# CELE_F31D4.9 – NADH dehydrogenase [ubiquinone] 1 alpha subcomplex subunit 1, Caenorhabditis elegans

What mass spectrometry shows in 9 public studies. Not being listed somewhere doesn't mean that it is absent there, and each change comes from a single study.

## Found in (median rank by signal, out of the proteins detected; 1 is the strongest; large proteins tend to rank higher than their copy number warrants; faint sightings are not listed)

• whole body [no. 520 of 5100 (3 studies, 440 to 600)]
• intestine [no. 860 of 1800 (1 study)]
• whole animal [no. 1600 of 6000 (1 study)]
• gonad [no. 1100 of 2700 (1 study)]
• whole organism [no. 1800 of 4100 (2 studies, 1400 to 2300)]
• young adult [no. 2600 of 5400 (1 study)]

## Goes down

• whole L1 larvae of Caenorhabditis elegans lin-52(n771) mutants; UV-B (60 mJ/cm2, 6 h) vs mock treatment: 1.5× (n=5)
• whole adult C. elegans worms; day 5 vs day 1 of adulthood, wild type: 2.5× (n=4)
• whole adult C. elegans worms; day 15 vs day 1 of adulthood, wild type: 2.4× (n=4)